## galE5 – UDP-glucose 4-epimerase in Rhizobium favelukesii

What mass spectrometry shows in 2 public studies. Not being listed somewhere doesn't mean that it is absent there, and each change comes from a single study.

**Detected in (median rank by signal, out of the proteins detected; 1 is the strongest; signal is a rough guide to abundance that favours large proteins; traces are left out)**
cultured cells: rank 390 of 3300 (1 study)

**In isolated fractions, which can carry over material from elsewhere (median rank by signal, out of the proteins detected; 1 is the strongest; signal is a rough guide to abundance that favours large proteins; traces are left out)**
cultured cells, cytosol: rank 120 of 1800 (1 study)
cultured cells, membranes: rank 330 of 2800 (1 study)